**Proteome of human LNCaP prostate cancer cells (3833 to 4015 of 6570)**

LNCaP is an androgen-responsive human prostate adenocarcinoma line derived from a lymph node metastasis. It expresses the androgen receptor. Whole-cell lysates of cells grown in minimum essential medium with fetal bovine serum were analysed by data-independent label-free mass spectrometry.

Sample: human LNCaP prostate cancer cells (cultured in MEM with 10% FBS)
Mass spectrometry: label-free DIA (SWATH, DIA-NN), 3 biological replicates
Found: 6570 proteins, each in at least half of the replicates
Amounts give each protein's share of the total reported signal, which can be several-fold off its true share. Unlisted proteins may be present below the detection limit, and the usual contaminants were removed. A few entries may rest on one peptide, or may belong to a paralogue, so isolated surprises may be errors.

MINDY3 (Ubiquitin carboxyl-terminal hydrolase MINDY-3): 27 ppm; UHRF2 (E3 ubiquitin-protein ligase UHRF2): 27 ppm; PISD (Phosphatidylserine decarboxylase proenzyme, mitochondrial): 27 ppm; TPP2 (Tripeptidyl-peptidase 2): 27 ppm; FAM174B (Membrane protein FAM174B): 27 ppm; DHX16 (Pre-mRNA-splicing factor ATP-dependent RNA helicase DHX16): 27 ppm; CEP97 (Centrosomal protein of 97 kDa): 27 ppm; RWDD4 (RWD domain-containing protein 4): 27 ppm; TMEM245 (Transmembrane protein 245): 27 ppm; MRPS18C (Small ribosomal subunit protein bS18m): 27 ppm; GINS1 (DNA replication complex GINS protein PSF1): 27 ppm; FLVCR1 (Choline/ethanolamine transporter FLVCR1): 27 ppm; HOMER3 (Homer protein homolog 3): 27 ppm; PEX3 (Peroxisomal biogenesis factor 3): 26 ppm; FAHD2A (Oxaloacetate tautomerase FAHD2A, mitochondrial): 26 ppm.
POLA2 (DNA polymerase alpha subunit B): 26 ppm; TSEN54 (tRNA-splicing endonuclease subunit Sen54): 26 ppm; ZBTB8OS (Protein archease): 26 ppm; LAMA5 (Laminin subunit alpha-5): 26 ppm; BABAM2 (BRISC and BRCA1-A complex member 2): 26 ppm; LASP1 (LIM and SH3 domain protein 1): 26 ppm; VPS13C (Intermembrane lipid transfer protein VPS13C): 26 ppm; POLR2D (DNA-directed RNA polymerase II subunit RPB4): 26 ppm; MCM3AP (Germinal-center associated nuclear protein): 26 ppm; RHBDD2 (Rhomboid domain-containing protein 2): 26 ppm; SLC33A1 (Acetyl-coenzyme A transporter 1): 26 ppm; PLCG1 (1-phosphatidylinositol 4,5-bisphosphate phosphodiesterase gamma-1): 26 ppm; SUMF1 (Formylglycine-generating enzyme): 26 ppm; PYGL (Glycogen phosphorylase, liver form): 26 ppm; BLOC1S4 (Biogenesis of lysosome-related organelles complex 1 subunit 4): 26 ppm.
ZNHIT2 (Zinc finger HIT domain-containing protein 2): 26 ppm; DDX49 (Probable ATP-dependent RNA helicase DDX49): 26 ppm; PTPRS (Receptor-type tyrosine-protein phosphatase S): 26 ppm; PPP6R1 (Serine/threonine-protein phosphatase 6 regulatory subunit 1): 26 ppm; SARAF (Store-operated calcium entry-associated regulatory factor): 26 ppm; SPG21 (Maspardin): 26 ppm; BRD7 (Bromodomain-containing protein 7): 26 ppm; PLPP6 (Polyisoprenoid diphosphate/phosphate phosphohydrolase PLPP6): 26 ppm; ANAPC4 (Anaphase-promoting complex subunit 4): 26 ppm; NELFE (Negative elongation factor E): 26 ppm; MAN1A2 (Mannosyl-oligosaccharide 1,2-alpha-mannosidase IB): 26 ppm; PNPLA6 (Patatin-like phospholipase domain-containing protein 6): 26 ppm; INTS7 (Integrator complex subunit 7): 26 ppm; CYP4F2 (Cytochrome P450 4F2): 26 ppm; RELCH (RAB11-binding protein RELCH): 26 ppm.
COX19 (Cytochrome c oxidase assembly protein COX19): 26 ppm; THG1L (Probable tRNA(His) guanylyltransferase): 26 ppm; STK26 (Serine/threonine-protein kinase 26): 26 ppm; SLC25A52 (Mitochondrial nicotinamide adenine dinucleotide transporter SLC25A52): 26 ppm; TERF2 (Telomeric repeat-binding factor 2): 26 ppm; ADRB2 (Beta-2 adrenergic receptor): 26 ppm; PGPEP1 (Pyroglutamyl-peptidase 1): 26 ppm; MORF4L1 (Mortality factor 4-like protein 1): 26 ppm; TMEM161A (Transmembrane protein 161A): 26 ppm; TCF25 (Ribosome quality control complex subunit TCF25): 26 ppm; PIGO (GPI ethanolamine phosphate transferase 3, catalytic subunit): 26 ppm; AHCYL2 (Adenosylhomocysteinase 3): 26 ppm; CUSTOS (Protein CUSTOS): 26 ppm; NCAPG (Condensin complex subunit 3): 26 ppm; ELF3 (ETS-related transcription factor Elf-3): 26 ppm.
MED27 (Mediator of RNA polymerase II transcription subunit 27): 26 ppm; DPM3 (Dolichol-phosphate mannosyltransferase subunit 3): 26 ppm; PPP1R14B (Protein phosphatase 1 regulatory subunit 14B): 26 ppm; LZTFL1 (Leucine zipper transcription factor-like protein 1): 26 ppm; CDS1 (Phosphatidate cytidylyltransferase 1): 26 ppm; NPC1 (NPC intracellular cholesterol transporter 1): 26 ppm; ZWILCH (Protein zwilch homolog): 26 ppm; PIGX (GPI alpha-1,4-mannosyltransferase I, stabilizing subunit): 26 ppm; IDUA (Alpha-L-iduronidase): 26 ppm; NAA30 (N-alpha-acetyltransferase 30): 26 ppm; EXOC5 (Exocyst complex component 5): 26 ppm; INTS9 (Integrator complex subunit 9): 26 ppm; CAMK1 (Calcium/calmodulin-dependent protein kinase type 1): 26 ppm; PPP2R1B (Serine/threonine-protein phosphatase 2A 65 kDa regulatory subunit A beta isoform): 26 ppm; NOSIP (Nitric oxide synthase-interacting protein): 25 ppm.
GEMIN2 (Gem-associated protein 2): 25 ppm; NUDT1 (Oxidized purine nucleoside triphosphate hydrolase): 25 ppm; KATNA1 (Katanin p60 ATPase-containing subunit A1): 25 ppm; MFSD5 (Molybdate-anion transporter): 25 ppm; PPP3CC (Serine/threonine-protein phosphatase 2B catalytic subunit gamma isoform): 25 ppm; BAIAP2L1 (BAR/IMD domain-containing adapter protein 2-like 1): 25 ppm; PEX19 (Peroxisomal biogenesis factor 19): 25 ppm; POLRMT (DNA-directed RNA polymerase, mitochondrial): 25 ppm; MOB2 (MOB kinase activator 2): 25 ppm; SAP30BP (SAP30-binding protein): 25 ppm; IRAK4 (Interleukin-1 receptor-associated kinase 4): 25 ppm; ZPR1 (Zinc finger protein ZPR1): 25 ppm; CUX1 (Homeobox protein cut-like 1): 25 ppm; SRFBP1 (Serum response factor-binding protein 1): 25 ppm; USP47 (Ubiquitin carboxyl-terminal hydrolase 47): 25 ppm.
COMMD9 (COMM domain-containing protein 9): 25 ppm; LSM5 (U6 snRNA-associated Sm-like protein LSm5): 25 ppm; D2HGDH (D-2-hydroxyglutarate dehydrogenase, mitochondrial): 25 ppm; URI1 (Unconventional prefoldin RPB5 interactor 1): 25 ppm; CHPT1 (Cholinephosphotransferase 1): 25 ppm; LIMD1 (LIM domain-containing protein 1): 25 ppm; ZC3H13 (Zinc finger CCCH domain-containing protein 13): 25 ppm; POLR1B (DNA-directed RNA polymerase I subunit RPA2): 25 ppm; MLKL (Mixed lineage kinase domain-like protein): 25 ppm; SMAD1 (Mothers against decapentaplegic homolog 1): 25 ppm; CKS1B (Cyclin-dependent kinases regulatory subunit 1): 25 ppm; GLUL (Glutamine synthetase): 25 ppm; PPP2CA (Serine/threonine-protein phosphatase 2A catalytic subunit alpha isoform): 25 ppm; ENTPD5 (Nucleoside diphosphate phosphatase ENTPD5): 25 ppm; USP19 (Ubiquitin carboxyl-terminal hydrolase 19): 25 ppm.
TBC1D9B (TBC1 domain family member 9B): 25 ppm; PRXL2B (Prostamide/prostaglandin F synthase): 25 ppm; ORC5 (Origin recognition complex subunit 5): 25 ppm; CIAO3 (Cytosolic iron-sulfur assembly component 3): 25 ppm; LANCL2 (LanC-like protein 2): 25 ppm; SLC25A30 (Kidney mitochondrial carrier protein 1): 25 ppm; UBE4B (Ubiquitin conjugation factor E4 B): 25 ppm; POMP (Proteasome maturation protein): 25 ppm; EXOC8 (Exocyst complex component 8): 25 ppm; PUDP (Pseudouridine-5'-phosphatase): 25 ppm; MAP4K5 (Mitogen-activated protein kinase kinase kinase kinase 5): 25 ppm; SEPTIN6 (Septin-6): 25 ppm; TPRG1L (Tumor protein p63-regulated gene 1-like protein): 25 ppm; MED14 (Mediator of RNA polymerase II transcription subunit 14): 25 ppm; VPS53 (Vacuolar protein sorting-associated protein 53 homolog): 25 ppm.
ZYX (Zyxin): 25 ppm; ZC3H14 (Zinc finger CCCH domain-containing protein 14): 25 ppm; CAMK2G (Calcium/calmodulin-dependent protein kinase type II subunit gamma): 25 ppm; KIF1A (Kinesin-like protein KIF1A): 25 ppm; PIK3C2A (Phosphatidylinositol 4-phosphate 3-kinase C2 domain-containing subunit alpha): 25 ppm; TRAPPC2L (Trafficking protein particle complex subunit 2-like protein): 25 ppm; BORCS5 (BLOC-1-related complex subunit 5): 25 ppm; BAG2 (BAG family molecular chaperone regulator 2): 25 ppm; OSBPL1A (Oxysterol-binding protein-related protein 1): 25 ppm; ARL5B (ADP-ribosylation factor-like protein 5B): 25 ppm; ACTR10 (Actin-related protein 10): 25 ppm; CAAP1 (Caspase activity and apoptosis inhibitor 1): 25 ppm; PPCDC (Phosphopantothenoylcysteine decarboxylase): 25 ppm; AAMDC (Mth938 domain-containing protein): 25 ppm; TUSC2 (Tumor suppressor candidate 2): 25 ppm.
PIP4P1 (Type 1 phosphatidylinositol 4,5-bisphosphate 4-phosphatase): 25 ppm; SGTB (Small glutamine-rich tetratricopeptide repeat-containing protein beta): 25 ppm; SLC7A6 (Y+L amino acid transporter 2): 25 ppm; NEPRO (Nucleolus and neural progenitor protein): 25 ppm; ARB2A (Cotranscriptional regulator ARB2A): 25 ppm; TOR1AIP2 (Torsin-1A-interacting protein 2): 25 ppm; POLR3K (DNA-directed RNA polymerase III subunit RPC10): 25 ppm; NUMBL (Numb-like protein): 25 ppm; STRN (Striatin): 25 ppm; ACOX3 (Peroxisomal acyl-coenzyme A oxidase 3): 25 ppm; CTSF (Cathepsin F): 25 ppm; GGT1 (Glutathione hydrolase 1 proenzyme): 25 ppm; ARIH2 (E3 ubiquitin-protein ligase ARIH2): 25 ppm; ARL6IP4 (ADP-ribosylation factor-like protein 6-interacting protein 4): 25 ppm; HIP1R (Huntingtin-interacting protein 1-related protein): 25 ppm.
RSBN1 (Lysine-specific demethylase 9): 25 ppm; PIEZO1 (Piezo-type mechanosensitive ion channel component 1): 24 ppm; PANK2 (Pantothenate kinase 2, mitochondrial): 24 ppm; SPG7 (Mitochondrial inner membrane m-AAA protease component paraplegin): 24 ppm; TMEM65 (Transmembrane protein 65): 24 ppm; FYTTD1 (UAP56-interacting factor): 24 ppm; CCNT1 (Cyclin-T1): 24 ppm; NIBAN1 (Protein Niban 1): 24 ppm; AGAP3 (Arf-GAP with GTPase, ANK repeat and PH domain-containing protein 3): 24 ppm; HUS1 (Checkpoint protein HUS1): 24 ppm; KAT2A (Histone acetyltransferase KAT2A): 24 ppm; AGA (N(4)-(beta-N-acetylglucosaminyl)-L-asparaginase): 24 ppm; BRD2 (Bromodomain-containing protein 2): 24 ppm; PAXBP1 (PAX3- and PAX7-binding protein 1): 24 ppm; SLX9 (Ribosome biogenesis protein SLX9 homolog): 24 ppm.
FADS1 (Acyl-CoA (8-3)-desaturase): 24 ppm; ITSN2 (Intersectin-2): 24 ppm; TRIM24 (Transcription intermediary factor 1-alpha): 24 ppm; KGD4 (Alpha-ketoglutarate dehydrogenase component 4): 24 ppm; DNAH9 (Dynein axonemal heavy chain 9): 24 ppm; ECHDC2 (Enoyl-CoA hydratase domain-containing protein 2, mitochondrial): 24 ppm; SLC35A2 (UDP-galactose translocator): 24 ppm; EIF4EBP1 (Eukaryotic translation initiation factor 4E-binding protein 1): 24 ppm; VPS16 (Vacuolar protein sorting-associated protein 16 homolog): 24 ppm; GOLGA1 (Golgin subfamily A member 1): 24 ppm; TRIM33 (E3 ubiquitin-protein ligase TRIM33): 24 ppm; DAPK1 (Death-associated protein kinase 1): 24 ppm; ALAD (Delta-aminolevulinic acid dehydratase): 24 ppm; GLRX2 (Glutaredoxin-2, mitochondrial): 24 ppm; MAPKAPK3 (MAP kinase-activated protein kinase 3): 24 ppm.
ITCH (E3 ubiquitin-protein ligase Itchy homolog): 24 ppm; SLC44A1 (Choline transporter-like protein 1): 24 ppm; EHBP1 (EH domain-binding protein 1): 24 ppm.